**PE 14:0_16:1**

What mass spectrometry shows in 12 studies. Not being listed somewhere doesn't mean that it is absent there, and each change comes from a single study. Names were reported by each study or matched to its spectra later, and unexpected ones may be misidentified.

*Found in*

A549 cells (Homo sapiens): 2 studies
1771 cells (Canis lupus familiaris): 1 study
Abram cells (Canis lupus familiaris): 1 study
Angus cells (Canis lupus familiaris): 1 study
Bliley cells (Canis lupus familiaris): 1 study
C2 cells (Canis lupus familiaris): 1 study
CML10C2 cells (Canis lupus familiaris): 1 study
CMT12 cells (Canis lupus familiaris): 1 study
CMT27 cells (Canis lupus familiaris): 1 study
CTAC cells (Canis lupus familiaris): 1 study
Cindy-HSA cells (Canis lupus familiaris): 1 study
D17 cells (Canis lupus familiaris): 1 study
DH82 cells (Canis lupus familiaris): 1 study
Gracie cells (Canis lupus familiaris): 1 study
HMPOS cells (Canis lupus familiaris): 1 study
Jones cells (Canis lupus familiaris): 1 study
Moresco cells (Canis lupus familiaris): 1 study
Nike cells (Canis lupus familiaris): 1 study
OS24 cells (Canis lupus familiaris): 1 study
OSA8 cells (Canis lupus familiaris): 1 study
PARKS cells (Canis lupus familiaris): 1 study
SB cells (Canis lupus familiaris): 1 study
STSA-1 cells (Canis lupus familiaris): 1 study
Tyler1 cells (Canis lupus familiaris): 1 study
Tyler2 cells (Canis lupus familiaris): 1 study
Yamane cells (Canis lupus familiaris): 1 study
head (Drosophila melanogaster): 1 study
HEK293 cells (Homo sapiens): 1 study
tongue (Homo sapiens): 1 study
A549 cells (Homo sapiens with Rickettsia parkeri): 1 study
HCT116 spheroids (Homo sapiens): 1 study
HT-29 spheroids (Homo sapiens): 1 study
MCF-7 cells (Homo sapiens): 1 study
T-47D cells (Homo sapiens): 1 study
PANC-1 cells (Homo sapiens): 1 study
MIA PaCa-2 cells (Homo sapiens): 1 study
bone marrow-derived macrophages (Mus musculus): 1 study
spleen (Myotis lucifugus): 1 study
spleen (Myotis lucifugus with Pseudogymnoascus destructans): 1 study
white adipose tissue (Myotis lucifugus): 1 study

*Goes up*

TLR2 ligand (24 h) vs untreated — bone marrow-derived macrophages differentiated in culture from C57BL/6J mice — 1.9-fold (n=4)
TLR7 ligand (24 h) vs untreated — bone marrow-derived macrophages differentiated in culture from C57BL/6J mice — 2.9-fold (n=4)
TLR9 ligand (24 h) vs untreated — bone marrow-derived macrophages differentiated in culture from C57BL/6J mice — 2.7-fold (n=4)
TLR2 ligand (48 h) vs untreated — bone marrow-derived macrophages differentiated in culture from C57BL/6J mice — 8.5-fold (n=4); this study has 3 more such comparisons
TLR2 ligand (48 h) vs untreated, wild type — bone marrow-derived macrophages from C57BL/6J mice — 4.9-fold (n=4)
TLR4 ligand (48 h) vs untreated, wild type — bone marrow-derived macrophages from C57BL/6J mice — 2.2-fold (n=4)
TLR4 ligand (48 h) vs untreated, in MyD88 knockout — bone marrow-derived macrophages from C57BL/6J mice — 2.3-fold (n=4)
TLR4 ligand vs untreated — bone marrow-derived macrophages from C57BL/6J mice, wild-type — 4-fold (n=4)
TLR4 ligand plus interferon-gamma vs untreated — bone marrow-derived macrophages from C57BL/6J mice, wild-type — 2-fold (n=4)
interferon-gamma vs untreated, in IFNAR knockout cells — bone marrow-derived macrophages from C57BL/6J mice, IFNAR knockout — 3.4-fold (n=4)
TLR4 ligand vs untreated, in IFNAR knockout cells — bone marrow-derived macrophages from C57BL/6J mice, IFNAR knockout — 5.1-fold (n=4)
TLR4 ligand plus interferon-gamma vs untreated, in IFNAR knockout cells — bone marrow-derived macrophages from C57BL/6J mice, IFNAR knockout — 3-fold (n=4)
gemcitabine-resistant vs control — human Panc1 pancreatic ductal adenocarcinoma cells — 3.3-fold (n=3)

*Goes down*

TLR3 ligand (24 h) vs untreated — bone marrow-derived macrophages differentiated in culture from C57BL/6J mice — 1.8-fold (n=4)
giredestrant plus palbociclib (7 days) vs DMSO — human MCF-7 breast cancer cells — 2.6-fold (n=4)
gemcitabine-resistant vs control — human MiaPaCa2 pancreatic cancer cells — 2.7-fold (n=3)